== rps29 (Small ribosomal subunit protein uS14), Schizosaccharomyces pombe ==

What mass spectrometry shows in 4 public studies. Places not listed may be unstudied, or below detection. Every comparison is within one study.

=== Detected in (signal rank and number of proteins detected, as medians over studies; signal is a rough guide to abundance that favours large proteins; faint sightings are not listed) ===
- cultured cells — no. 220 of 2400 (3 studies, 170 to 250)

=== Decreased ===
- phosphate-free medium for 4 h vs before starvation [Schizosaccharomyces pombe whole-cell lysates]: 1.4x
- phosphate-free medium for 8 h vs before starvation [Schizosaccharomyces pombe whole-cell lysates]: 2.6x
- phosphate-free medium for 12 h vs before starvation [Schizosaccharomyces pombe whole-cell lysates]: 3.2x
- phosphate-free medium for 24 h vs before starvation [Schizosaccharomyces pombe whole-cell lysates]: 3.9x